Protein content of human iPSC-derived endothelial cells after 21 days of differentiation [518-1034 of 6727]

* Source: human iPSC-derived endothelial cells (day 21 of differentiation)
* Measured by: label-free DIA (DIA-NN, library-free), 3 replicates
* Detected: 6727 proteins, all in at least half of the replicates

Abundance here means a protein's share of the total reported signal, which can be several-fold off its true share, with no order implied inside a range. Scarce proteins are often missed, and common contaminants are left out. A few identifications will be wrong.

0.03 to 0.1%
gene	protein name
ACAT1	Acetyl-CoA acetyltransferase, mitochondrial
AK1	Adenylate kinase isoenzyme 1
AP2S1	AP-2 complex subunit sigma
ARCN1	Coatomer subunit delta
CCN2	CCN family member 2
CIRBP	Cold-inducible RNA-binding protein
CMPK1	UMP-CMP kinase
CTNND1	Catenin delta-1
DPYSL2	Dihydropyrimidinase-related protein 2
ECH1	Delta(3,5)-Delta(2,4)-dienoyl-CoA isomerase, mitochondrial
ELOVL1	Very long chain fatty acid elongase 1
ERAP1	Endoplasmic reticulum aminopeptidase 1
ERP44	Endoplasmic reticulum resident protein 44
FASN	Fatty acid synthase
G6PD	Glucose-6-phosphate 1-dehydrogenase
GPX7	Glutathione peroxidase 7
HEXB	Beta-hexosaminidase subunit beta
IARS1	Isoleucine--tRNA ligase, cytoplasmic
MAP1B	Microtubule-associated protein 1B
MMP14	Matrix metalloproteinase-14
NID1	Nidogen-1
PLD3	5'-3' exonuclease PLD3
PRKDC	DNA-dependent protein kinase catalytic subunit
PSAT1	Phosphoserine aminotransferase
PSMD6	26S proteasome non-ATPase regulatory subunit 6
RPL10	Large ribosomal subunit protein uL16
RPL36	Large ribosomal subunit protein eL36
RPL38	Large ribosomal subunit protein eL38
SLC2A1	Solute carrier family 2, facilitated glucose transporter member 1
STRBP	Spermatid perinuclear RNA-binding protein
TARS3/TARS1	Threonine--tRNA ligase 2, cytoplasmic
TGFBI	Transforming growth factor-beta-induced protein ig-h3
TPD52L2	Tumor protein D54
TXNRD1	Thioredoxin reductase 1, cytoplasmic

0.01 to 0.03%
gene name	name
AARS1	Alanine--tRNA ligase, cytoplasmic
ABCD3	ATP-binding cassette sub-family D member 3
ABCF2	ATP-binding cassette sub-family F member 2
ACAA2	3-ketoacyl-CoA thiolase, mitochondrial
ACSL3	Fatty acid CoA ligase Acsl3
ACTR1B/ACTR1A	Beta-centractin
ADAR	Double-stranded RNA-specific adenosine deaminase
ADGRA2	Adhesion G protein-coupled receptor A2
ADH5	Alcohol dehydrogenase class-3
ADRM1	Proteasomal ubiquitin receptor ADRM1
AGK	Acylglycerol kinase, mitochondrial
AGPS	Alkyldihydroxyacetonephosphate synthase, peroxisomal
AHCY	Adenosylhomocysteinase
AHSA1	Activator of 90 kDa heat shock protein ATPase homolog 1
AIFM1	Apoptosis-inducing factor 1, mitochondrial
AIMP1	Aminoacyl tRNA synthase complex-interacting multifunctional protein 1
AIMP2	Aminoacyl tRNA synthase complex-interacting multifunctional protein 2
AK2	Adenylate kinase 2, mitochondrial
AK3	GTP:AMP phosphotransferase AK3, mitochondrial
AKAP12	A-kinase anchor protein 12
AKR1A1	Aldo-keto reductase family 1 member A1
AKR1B1	Aldo-keto reductase family 1 member B1
ALDH7A1	Alpha-aminoadipic semialdehyde dehydrogenase
ALDH9A1	4-trimethylaminobutyraldehyde dehydrogenase
ANP32A	Acidic leucine-rich nuclear phosphoprotein 32 family member A
ANP32E	Acidic leucine-rich nuclear phosphoprotein 32 family member E
ANXA4	Annexin A4
AP1B1	AP-1 complex subunit beta-1
AP1M1	AP-1 complex subunit mu-1
AP2A2	AP-2 complex subunit alpha-2
AP2B1	AP-2 complex subunit beta
APEX1	DNA repair nuclease/redox regulator APEX1
ARHGAP1	Rho GTPase-activating protein 1
ARHGDIA	Rho GDP-dissociation inhibitor 1
ARHGDIB	Rho GDP-dissociation inhibitor 2
ARL1	ADP-ribosylation factor-like protein 1
ARL3	ADP-ribosylation factor-like protein 3
ARL8A/ARL8B	ADP-ribosylation factor-like protein 8A
ARPC1B	Actin-related protein 2/3 complex subunit 1B
ARPC5	Actin-related protein 2/3 complex subunit 5
ARPC5L	Actin-related protein 2/3 complex subunit 5-like protein
ARSA	Arylsulfatase A
ASAH1	Acid ceramidase
ATIC	Bifunctional purine biosynthesis protein ATIC
ATL3	Atlastin-3
ATP2B3	Plasma membrane calcium-transporting ATPase 3
ATP5PB	ATP synthase peripheral stalk subunit b, mitochondrial
ATP5PD	ATP synthase peripheral stalk subunit d, mitochondrial
ATP6V1A	V-type proton ATPase catalytic subunit A
ATP6V1B2	V-type proton ATPase subunit B, brain isoform
ATP6V1E1	V-type proton ATPase subunit E 1
BTF3	Transcription factor BTF3
BUD31	Protein BUD31 homolog
CAD	Multifunctional protein CAD
CAPG	Macrophage-capping protein
CAPN1	Calpain-1 catalytic subunit
CAPNS1	Calpain small subunit 1
CAPZB	F-actin-capping protein subunit beta
CARS1	Cysteine--tRNA ligase, cytoplasmic
CAV1	Caveolin-1
CAVIN2	Caveolae-associated protein 2
CBX5	Chromobox protein homolog 5
CCAR2	Cell cycle and apoptosis regulator protein 2
CDC37	Hsp90 co-chaperone Cdc37
CDIPT	CDP-diacylglycerol--inositol 3-phosphatidyltransferase
CEPT1	Choline/ethanolaminephosphotransferase 1
CKB	Creatine kinase B-type
CLPTM1	Putative lipid scramblase CLPTM1
CNBP	CCHC-type zinc finger nucleic acid binding protein
CNDP2	Cytosolic non-specific dipeptidase
CNN1	Calponin-1
COL1A1	Collagen alpha-1(I) chain
COL5A2	Collagen alpha-2(V) chain
COL8A1	Collagen alpha-1(VIII) chain
COPB2	Coatomer subunit beta'
COPG1	Coatomer subunit gamma-1
CORO1B	Coronin-1B
COX4I1	Cytochrome c oxidase subunit 4 isoform 1, mitochondrial
CPOX	Oxygen-dependent coproporphyrinogen-III oxidase, mitochondrial
CRTAP	Cartilage-associated protein
CSE1L	Exportin-2
CSRP1	Cysteine and glycine-rich protein 1
CSTF3	Cleavage stimulation factor subunit 3
CTNNA2/CTNNA1	Catenin alpha-2
CTNNB1	Catenin beta-1
CTPS1	CTP synthase 1
CTSA	Lysosomal protective protein
CTSC	Dipeptidyl peptidase 1
CYB5R1	NADH-cytochrome b5 reductase 1
CYFIP1	Cytoplasmic FMR1-interacting protein 1
CYRIB	CYFIP-related Rac1 interactor B
DARS1	Aspartate--tRNA ligase, cytoplasmic
DBN1	Drebrin
DCTN1	Dynactin subunit 1
DDB1	DNA damage-binding protein 1
DDT	D-dopachrome decarboxylase
DDX6	Probable ATP-dependent RNA helicase DDX6
DECR1	2,4-dienoyl-CoA reductase [(3E)-enoyl-CoA-producing], mitochondrial
DEGS1	Sphingolipid delta(4)-desaturase DES1
DERL1	Derlin-1
DHCR7	7-dehydrocholesterol reductase
DKC1	H/ACA ribonucleoprotein complex subunit DKC1
DLAT	Dihydrolipoyllysine-residue acetyltransferase component of pyruvate dehydrogenase complex, mitochondrial
DLST	Dihydrolipoyllysine-residue succinyltransferase component of 2-oxoglutarate dehydrogenase complex, mitochondrial
DNAJB11	DnaJ homolog subfamily B member 11
DNAJB4	DnaJ homolog subfamily B member 4
DNAJC10	DnaJ homolog subfamily C member 10
DRG1	Developmentally-regulated GTP-binding protein 1
ECHS1	Enoyl-CoA hydratase, mitochondrial
EDIL3	EGF-like repeat and discoidin I-like domain-containing protein 3
EEF1B2	Elongation factor 1-beta
EEF1D	Elongation factor 1-delta
EFTUD2	116 kDa U5 small nuclear ribonucleoprotein component
EHD2	EH domain-containing protein 2
EHD4	EH domain-containing protein 4
EIF1AY/EIF1AX	Eukaryotic translation initiation factor 1A, Y-chromosomal
EIF2S1	Eukaryotic translation initiation factor 2 subunit 1
EIF2S2	Eukaryotic translation initiation factor 2 subunit 2
EIF3B	Eukaryotic translation initiation factor 3 subunit B
EIF3CL/EIF3C	Eukaryotic translation initiation factor 3 subunit C-like protein
EIF3D	Eukaryotic translation initiation factor 3 subunit D
EIF3E	Eukaryotic translation initiation factor 3 subunit E
EIF3G	Eukaryotic translation initiation factor 3 subunit G
EIF3L	Eukaryotic translation initiation factor 3 subunit L
EIF3M	Eukaryotic translation initiation factor 3 subunit M
EIF4G1	Eukaryotic translation initiation factor 4 gamma 1
EIF4G3	Eukaryotic translation initiation factor 4 gamma 3
EIF4H	Eukaryotic translation initiation factor 4H
EIF5	Eukaryotic translation initiation factor 5
EIF5B	Eukaryotic translation initiation factor 5B
EIF6	Eukaryotic translation initiation factor 6
ELAVL1	ELAV-like protein 1
EMC3	ER membrane protein complex subunit 3
ENDOD1	Endonuclease domain-containing 1 protein
ENG	Endoglin
EPB41L2	Band 4.1-like protein 2
EPRS1	Bifunctional glutamate/proline--tRNA ligase
ERLIN1	Erlin-1
ERLIN2	Erlin-2
ESAM	Endothelial cell-selective adhesion molecule
ESD	S-formylglutathione hydrolase
ETF1	Eukaryotic peptide chain release factor subunit 1
ETFB	Electron transfer flavoprotein subunit beta
ETHE1	Persulfide dioxygenase ETHE1, mitochondrial
F11R	Junctional adhesion molecule A
FAH	Fumarylacetoacetase
FAHD1	Oxaloacetate tautomerase FAHD1, mitochondrial
FAM3C	Protein FAM3C
FBL	rRNA 2'-O-methyltransferase fibrillarin
FH	Fumarate hydratase, mitochondrial
FIS1	Mitochondrial fission 1 protein
FKBP9	Peptidyl-prolyl cis-trans isomerase FKBP9
FNDC3B	Fibronectin type III domain-containing protein 3B
FUCA1	Tissue alpha-L-fucosidase
FUS	RNA-binding protein FUS
FXR1	RNA-binding protein FXR1
G3BP2	Ras GTPase-activating protein-binding protein 2
GAA	Lysosomal alpha-glucosidase
GALE	UDP-glucose 4-epimerase
GALNT2	Polypeptide N-acetylgalactosaminyltransferase 2
GATD3	Glutamine amidotransferase-like class 1 domain-containing protein 3, mitochondrial
GBA1	Lysosomal acid glucosylceramidase
GBE1	1,4-alpha-glucan-branching enzyme
GBF1	Golgi-specific brefeldin A-resistance guanine nucleotide exchange factor 1
GCN1	Stalled ribosome sensor GCN1
GDI1	Rab GDP dissociation inhibitor alpha
GET3	ATPase GET3
GFPT1	Glutamine--fructose-6-phosphate aminotransferase [isomerizing] 1
GFPT2	Glutamine--fructose-6-phosphate aminotransferase [isomerizing] 2
GGH	Gamma-glutamyl hydrolase
GLG1	Golgi apparatus protein 1
GLO1	Lactoylglutathione lyase
GLRX3	Glutaredoxin-3
GLS	Glutaminase kidney isoform, mitochondrial
GNA11	Guanine nucleotide-binding protein subunit alpha-11
GNA12/GNA13	Guanine nucleotide-binding protein subunit alpha-12
GNAI3	Guanine nucleotide-binding protein G(i) subunit alpha-3
GNB1	Guanine nucleotide-binding protein G(I)/G(S)/G(T) subunit beta-1
GOLT1B	Vesicle transport protein GOT1B
GORASP2	Golgi reassembly-stacking protein 2
GOT1	Aspartate aminotransferase, cytoplasmic
GPX1	Glutathione peroxidase 1
GSPT2	Eukaryotic peptide chain release factor GTP-binding subunit ERF3B
GSTK1	Glutathione S-transferase kappa 1
HAPLN1	Hyaluronan and proteoglycan link protein 1
HARS1	Histidine--tRNA ligase, cytoplasmic
HDAC2	Histone deacetylase 2
HDGF	Hepatoma-derived growth factor
HLA-A	HLA class I histocompatibility antigen, A alpha chain
HMGB1	High mobility group protein B1
HMOX2	Heme oxygenase 2
HNRNPUL1	Heterogeneous nuclear ribonucleoprotein U-like protein 1
HNRNPUL2	Heterogeneous nuclear ribonucleoprotein U-like protein 2
HSPA1A/HSPA1B	Heat shock 70 kDa protein 1A
HSPH1	Heat shock protein 105 kDa
ICAM1	Intercellular adhesion molecule 1
IDH1	Isocitrate dehydrogenase [NADP] cytoplasmic
IFI16	Gamma-interferon-inducible protein 16
IGF2BP2	Insulin-like growth factor 2 mRNA-binding protein 2
ILVBL	2-hydroxyacyl-CoA lyase 2
IMPDH2	Inosine-5'-monophosphate dehydrogenase 2
IPO5	Importin-5
IPO7	Importin-7
ISYNA1	Inositol-3-phosphate synthase 1
ITGA1	Integrin alpha-1
ITGA2	Integrin alpha-2
ITGA3	Integrin alpha-3
ITGA5	Integrin alpha-5
JUP	Junction plakoglobin
KARS1	Lysine--tRNA ligase
KDELR2	ER lumen protein-retaining receptor 2
KDELR3	ER lumen protein-retaining receptor 3
KHDRBS1	KH domain-containing, RNA-binding, signal transduction-associated protein 1
KIF20B	Kinesin-like protein KIF20B
KIF5B	Kinesin-1 heavy chain
KLC1	Kinesin light chain 1
KRT7	Keratin, type II cytoskeletal 7
LAMA4	Laminin subunit alpha-4
LAP3	Cytosol aminopeptidase
LARS1	Leucine--tRNA ligase, cytoplasmic
LETM1	Mitochondrial proton/calcium exchanger protein
LGMN	Legumain
LIMS1	LIM and senescent cell antigen-like-containing domain protein 1
LMAN2	Vesicular integral-membrane protein VIP36
LMF2	Lipase maturation factor 2
LMNB1	Lamin-B1
LMNB2	Lamin-B2
LONP1	Lon protease homolog, mitochondrial
LPCAT1	Lysophosphatidylcholine acyltransferase 1
LPP	Lipoma-preferred partner
LRP1	Prolow-density lipoprotein receptor-related protein 1
LRPPRC	Leucine-rich PPR motif-containing protein, mitochondrial
LSM4	U6 snRNA-associated Sm-like protein LSm4
LSS	Lanosterol synthase
MAGED2	Melanoma-associated antigen D2
MANF	Mesencephalic astrocyte-derived neurotrophic factor
MAPRE1	Microtubule-associated protein RP/EB family member 1
MAT2A	S-adenosylmethionine synthase isoform type-2
MBOAT7	Membrane-bound acylglycerophosphatidylinositol O-acyltransferase MBOAT7
MEST	Mesoderm-specific transcript homolog protein
MGST1	Microsomal glutathione S-transferase 1
MIF	Macrophage migration inhibitory factor
MPDU1	Mannose-P-dolichol utilization defect 1 protein
MPST	3-mercaptopyruvate sulfurtransferase
MRC2	C-type mannose receptor 2
MRPL4	Large ribosomal subunit protein uL4m
MTCH1	Mitochondrial carrier homolog 1
MTDH	Protein LYRIC
MTHFD1	C-1-tetrahydrofolate synthase, cytoplasmic
MTHFD1L	Monofunctional C1-tetrahydrofolate synthase, mitochondrial
MYBBP1A	Myb-binding protein 1A
MYL6	Myosin light polypeptide 6
NAGK	N-acetyl-D-glucosamine kinase
NAMPT	Nicotinamide phosphoribosyltransferase
NAT14	Probable N-acetyltransferase 14
NCLN	BOS complex subunit NCLN
NDUFA11	NADH dehydrogenase [ubiquinone] 1 alpha subcomplex subunit 11
NDUFA13	NADH dehydrogenase [ubiquinone] 1 alpha subcomplex subunit 13
NDUFA9	NADH dehydrogenase [ubiquinone] 1 alpha subcomplex subunit 9, mitochondrial
NDUFB10	NADH dehydrogenase [ubiquinone] 1 beta subcomplex subunit 10
NDUFB6	NADH dehydrogenase [ubiquinone] 1 beta subcomplex subunit 6
NDUFB9	NADH dehydrogenase [ubiquinone] 1 beta subcomplex subunit 9
NDUFS1	NADH-ubiquinone oxidoreductase 75 kDa subunit, mitochondrial
NDUFS2	NADH dehydrogenase [ubiquinone] iron-sulfur protein 2, mitochondrial
NDUFS3	NADH dehydrogenase [ubiquinone] iron-sulfur protein 3, mitochondrial
NIBAN2	Protein Niban 2
NID2	Nidogen-2
NIPSNAP3A	Protein NipSnap homolog 3A
NNMT	Nicotinamide N-methyltransferase
NNT	NAD(P) transhydrogenase, mitochondrial
NOLC1	Nucleolar and coiled-body phosphoprotein 1
NOMO1/NOMO2	BOS complex subunit NOMO1
NOP2	28S rRNA (cytosine(4447)-C(5))-methyltransferase
NOP58	Nucleolar protein 58
NPEPPS	Puromycin-sensitive aminopeptidase
NPM3	Nucleoplasmin-3
NSUN2	RNA cytosine C(5)-methyltransferase NSUN2
NUP85	Nuclear pore complex protein Nup85
NUP93	Nuclear pore complex protein Nup93
OAT	Ornithine aminotransferase, mitochondrial
OCIAD2	OCIA domain-containing protein 2
OSBPL8	Oxysterol-binding protein-related protein 8
OSTC	Oligosaccharyltransferase complex subunit OSTC
P3H4	Endoplasmic reticulum protein SC65
P4HA1	Prolyl 4-hydroxylase subunit alpha-1
P4HA2	Prolyl 4-hydroxylase subunit alpha-2
PABPC1	Polyadenylate-binding protein 1
PABPN1	Polyadenylate-binding protein 2
PAFAH1B2	Platelet-activating factor acetylhydrolase IB subunit alpha2
PAICS	Bifunctional phosphoribosylaminoimidazole carboxylase/phosphoribosylaminoimidazole succinocarboxamide synthetase
PAK2	Serine/threonine-protein kinase PAK 2
PCBP3/PCBP1/PCBP2	Poly(rC)-binding protein 3
PCK2	Phosphoenolpyruvate carboxykinase [GTP], mitochondrial
PDLIM3	PDZ and LIM domain protein 3
PGD	6-phosphogluconate dehydrogenase, decarboxylating
PGM3	Phosphoacetylglucosamine mutase
PGRMC2	Membrane-associated progesterone receptor component 2
PICALM	Phosphatidylinositol-binding clathrin assembly protein
PITRM1	Presequence protease, mitochondrial
PLBD2	Putative phospholipase B-like 2
PLIN3	Perilipin-3
PLVAP	Plasmalemma vesicle-associated protein
POSTN	Periostin
POTEI	POTE ankyrin domain family member I
PPA1	Inorganic pyrophosphatase
PPIH	Peptidyl-prolyl cis-trans isomerase H
PPM1G	Protein phosphatase 1G
PPP1CA	Serine/threonine-protein phosphatase PP1-alpha catalytic subunit
PPP1CB	Serine/threonine-protein phosphatase PP1-beta catalytic subunit
PPP2R5D	Serine/threonine-protein phosphatase 2A 56 kDa regulatory subunit delta isoform
PREP	Prolyl endopeptidase
PRKAR1A	cAMP-dependent protein kinase type I-alpha regulatory subunit
PRKAR2A	cAMP-dependent protein kinase type II-alpha regulatory subunit
PRMT5	Protein arginine N-methyltransferase 5
PRPF19	Pre-mRNA-processing factor 19
PRPF40A	Pre-mRNA-processing factor 40 homolog A
PRSS23	Serine protease 23
PSMA5	Proteasome subunit alpha type-5
PSMA7	Proteasome subunit alpha type-7
PSMB1	Proteasome subunit beta type-1
PSMB2	Proteasome subunit beta type-2
PSMB3	Proteasome subunit beta type-3
PSMB4	Proteasome subunit beta type-4
PSMB5	Proteasome subunit beta type-5
PSMC1	26S proteasome regulatory subunit 4
PSMC2	26S proteasome regulatory subunit 7
PSMC4	26S proteasome regulatory subunit 6B
PSMD12	26S proteasome non-ATPase regulatory subunit 12
PSMD3	26S proteasome non-ATPase regulatory subunit 3
PSPH	Phosphoserine phosphatase
PTGES3	Prostaglandin E synthase 3
PTPN1	Tyrosine-protein phosphatase non-receptor type 1
PUF60	Poly(U)-binding-splicing factor PUF60
PXDN	Peroxidasin homolog
PYCR1	Pyrroline-5-carboxylate reductase 1, mitochondrial
PYCR2	Pyrroline-5-carboxylate reductase 2
QARS1	Glutamine--tRNA ligase
RAB14	Ras-related protein Rab-14
RAB18	Ras-related protein Rab-18
RAB1B	Ras-related protein Rab-1B
RAB29/RAB38/RAB32	Ras-related protein Rab-7L1
RAB5A	Ras-related protein Rab-5A
RAB8A	Ras-related protein Rab-8A
RASIP1	Ras-interacting protein 1
RBM12	RNA-binding protein 12
RBM39	RNA-binding protein 39
RCC1	Regulator of chromosome condensation
RCN1	Reticulocalbin-1
RECQL	ATP-dependent DNA helicase Q1
RER1	Protein RER1
RETREG3	Reticulophagy regulator 3
RPF1	Ribosome production factor 1
RPF2	Ribosome production factor 2 homolog
RPL21	Large ribosomal subunit protein eL21
RPL27	Large ribosomal subunit protein eL27
RPL35A	Large ribosomal subunit protein eL33
RPL8	Large ribosomal subunit protein uL2
RPLP2	Large ribosomal subunit protein P2
RPS15	Small ribosomal subunit protein uS19
RPS20	Small ribosomal subunit protein uS10
RPS21	Small ribosomal subunit protein eS21
RRAS	Ras-related protein R-Ras
RRS1	Ribosome biogenesis regulatory protein homolog
RSL1D1	Ribosomal L1 domain-containing protein 1
RTCA	RNA 3'-terminal phosphate cyclase
RTCB	RNA-splicing ligase RtcB homolog
RUVBL1	RuvB-like 1
RUVBL2	RuvB-like 2
S100A11	Protein S100-A11
SAE1	SUMO-activating enzyme subunit 1
SAP18	Histone deacetylase complex subunit SAP18
SAR1A	Small COPII coat GTPase SAR1A
SCARB2	Lysosome membrane protein 2
SCCPDH	Saccharopine dehydrogenase-like oxidoreductase
SDHA	Succinate dehydrogenase [ubiquinone] flavoprotein subunit, mitochondrial
SDHB	Succinate dehydrogenase [ubiquinone] iron-sulfur subunit, mitochondrial
SEC11A	Signal peptidase complex catalytic subunit SEC11A
SEC13	Protein SEC13 homolog
SEC23IP	SEC23-interacting protein
SEC24C	Protein transport protein Sec24C
SEC61G	Protein transport protein Sec61 subunit gamma
SEC63	Translocation protein SEC63 homolog
SEPTIN9	Septin-9
SERBP1	SERPINE1 mRNA-binding protein 1
SF3B1	Splicing factor 3B subunit 1
SF3B2	Splicing factor 3B subunit 2
SF3B6	Splicing factor 3B subunit 6
SGSH	N-sulphoglucosamine sulphohydrolase
SH3BGRL3	SH3 domain-binding glutamic acid-rich-like protein 3
SH3GLB1	Endophilin-B1
SHMT2	Serine hydroxymethyltransferase, mitochondrial
SLC1A4	Neutral amino acid transporter A
SLC1A5	Neutral amino acid transporter B(0)
SLC25A1	Tricarboxylate transport protein, mitochondrial
SLC25A11	Mitochondrial 2-oxoglutarate/malate carrier protein
SLC25A13	Electrogenic aspartate/glutamate antiporter SLC25A13, mitochondrial
SLC25A24	Mitochondrial adenyl nucleotide antiporter SLC25A24
SLIRP	SRA stem-loop-interacting RNA-binding protein, mitochondrial
SNRNP200	U5 small nuclear ribonucleoprotein 200 kDa helicase
SNRPA	U1 small nuclear ribonucleoprotein A
SNRPA1	U2 small nuclear ribonucleoprotein A'
SNRPD1	Small nuclear ribonucleoprotein Sm D1
SNRPD2	Small nuclear ribonucleoprotein Sm D2
SNRPGP15	Putative small nuclear ribonucleoprotein G-like protein 15
SNU13	NHP2-like protein 1
SOD2	Superoxide dismutase [Mn], mitochondrial
SPCS2	Signal peptidase complex subunit 2
SPCS3	Signal peptidase complex subunit 3
SPTBN1	Spectrin beta chain, non-erythrocytic 1
SRM	Spermidine synthase
SRPRA	Signal recognition particle receptor subunit alpha
SRPRB	Signal recognition particle receptor subunit beta
SRRM2	Serine/arginine repetitive matrix protein 2
SRSF11	Serine/arginine-rich splicing factor 11
SRSF7	Serine/arginine-rich splicing factor 7
STAT1	Signal transducer and activator of transcription 1-alpha/beta
STOML2	Stomatin-like protein 2, mitochondrial
STRAP	Serine-threonine kinase receptor-associated protein
STX12	Syntaxin-12
SUCLG2	Succinate--CoA ligase [GDP-forming] subunit beta, mitochondrial
SUMF2	Inactive C-alpha-formylglycine-generating enzyme 2
SUPT16H	FACT complex subunit SPT16
SYNPO	Synaptopodin
TAX1BP3	Tax1-binding protein 3
TBL2	Transducin beta-like protein 2
TECR	Very-long-chain enoyl-CoA reductase
TFRC	Transferrin receptor protein 1
TGFB1I1	Transforming growth factor beta-1-induced transcript 1 protein
TIMM44	Mitochondrial import inner membrane translocase subunit TIM44
TM9SF2	Transmembrane 9 superfamily member 2
TM9SF4	Transmembrane 9 superfamily member 4
TMCO1	Calcium load-activated calcium channel
TMED5	Transmembrane emp24 domain-containing protein 5
TMEM14C	Transmembrane protein 14C
TMEM165	Putative divalent cation/proton antiporter TMEM165
TMEM167A	Protein kish-A
TMEM214	Transmembrane protein 214
TMEM33	Transmembrane protein 33
TMEM43	Transmembrane protein 43
TMTC3	Protein O-mannosyl-transferase TMTC3
TNPO1	Transportin-1
TOMM40	Mitochondrial import receptor subunit TOM40 homolog
TOP1	DNA topoisomerase 1
TOR1AIP1	Torsin-1A-interacting protein 1
TPM4	Tropomyosin alpha-4 chain
TPR	Nucleoprotein TPR
TRA2A	Transformer-2 protein homolog alpha
TRAM1	Translocating chain-associated membrane protein 1
TRAP1	Heat shock protein 75 kDa, mitochondrial
TXNDC17	Thioredoxin domain-containing protein 17
TXNL1	Thioredoxin-like protein 1
U2AF1	Splicing factor U2AF 35 kDa subunit
UBA2	SUMO-activating enzyme subunit 2
UBA3	NEDD8-activating enzyme E1 catalytic subunit
UBE2L3	Ubiquitin-conjugating enzyme E2 L3
UBE2N	Ubiquitin-conjugating enzyme E2 N
UBXN4	UBX domain-containing protein 4
UCHL1	Ubiquitin carboxyl-terminal hydrolase isozyme L1
UFL1	E3 UFM1-protein ligase 1
UGDH	UDP-glucose 6-dehydrogenase
UGGT1	UDP-glucose:glycoprotein glucosyltransferase 1
UGP2	UTP--glucose-1-phosphate uridylyltransferase
UQCRC1	Cytochrome b-c1 complex subunit 1, mitochondrial
USO1	General vesicular transport factor p115
USP39	Ubiquitin carboxyl-terminal hydrolase 39
USP5	Ubiquitin carboxyl-terminal hydrolase 5
VAPA	Vesicle-associated membrane protein-associated protein A
VARS1	Valine--tRNA ligase
VASP	Vasodilator-stimulated phosphoprotein
VCAN	Versican core protein
VPS26A	Vacuolar protein sorting-associated protein 26A
VPS35	Vacuolar protein sorting-associated protein 35
WDR11	WD repeat-containing protein 11
XPNPEP1	Xaa-Pro aminopeptidase 1
XPNPEP3	Xaa-Pro aminopeptidase 3
XPO1	Exportin-1
XRN2	5'-3' exoribonuclease 2
YARS1	Tyrosine--tRNA ligase, cytoplasmic
YBX1	Y-box-binding protein 1
YIF1A	Protein YIF1A
YKT6	Synaptobrevin homolog YKT6
YWHAE	14-3-3 protein epsilon
YWHAQ	14-3-3 protein theta